Title: CCT2 (T-complex protein 1 subunit beta), Gallus gallus

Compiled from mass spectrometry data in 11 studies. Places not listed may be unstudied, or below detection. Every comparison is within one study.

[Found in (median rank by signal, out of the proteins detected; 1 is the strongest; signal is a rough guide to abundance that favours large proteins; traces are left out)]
• DT40 cells — #38 of 5100 (2 studies, 36 to 39)
• midbrain — #78 of 5800 (1 study)
• chondrogenic micromass culture — #88 of 5900 (1 study)
• brain — #150 of 6300 (1 study)
• skeletal muscle — #70 of 1000 (1 study)
• embryonic fibroblasts — #120 of 2300 (1 study)
• bursa of Fabricius (Gallus gallus with Reticuloendotheliosis virus) — #500 of 5600 (1 study)
• liver — #420 of 3300 (2 studies, 130 to 700)
• breast muscle — #340 of 1300 (1 study)

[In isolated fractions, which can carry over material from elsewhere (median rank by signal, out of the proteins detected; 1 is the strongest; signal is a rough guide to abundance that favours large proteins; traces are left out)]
• DT40 cells, chromatin — #100 of 4200 (1 study)
• pectoralis major muscle, sarcoplasmic reticulum — #270 of 1700 (1 study)

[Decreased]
• chondrogenic micromass cultures from chicken embryonic limb bud chondroprogenitor cells; day 15 vs day 1 of chondrogenic culture: 3× (n=3)
• chondrogenic micromass cultures from chicken embryonic limb bud chondroprogenitor cells; day 6 vs day 1 of chondrogenic culture: 3.5× (n=3)